== Plch2 (Phosphoinositide phospholipase C) in Rattus norvegicus [D4AAX6] ==

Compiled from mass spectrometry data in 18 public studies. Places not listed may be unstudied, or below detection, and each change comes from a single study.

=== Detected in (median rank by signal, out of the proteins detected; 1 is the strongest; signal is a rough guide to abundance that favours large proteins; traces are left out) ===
- frontal cortex	rank 1300 of 5800 (2 studies, 950 to 1700)
- nucleus accumbens	rank 1600 of 5900 (2 studies, 1200 to 1900)
- hippocampus	rank 1500 of 4800 (7 studies, 1100 to 3100)
- medial amygdala	rank 1700 of 4500 (1 study)
- medial prefrontal cortex	rank 2400 of 4500 (1 study)
- cortical neurons	rank 2500 of 4700 (1 study)
- brain	rank 2300 of 3900 (3 studies, 2000 to 2700)
- trigeminal ganglion	rank 2700 of 4800 (1 study)
- cerebral cortex	rank 2700 of 3900 (1 study)

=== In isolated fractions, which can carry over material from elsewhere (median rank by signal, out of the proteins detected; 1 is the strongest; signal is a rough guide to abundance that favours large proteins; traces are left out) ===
- hippocampus, synaptoneurosomes	rank 1000 of 3800 (1 study)
- frontal cortex, synaptosomes	rank 1600 of 6700 (1 study)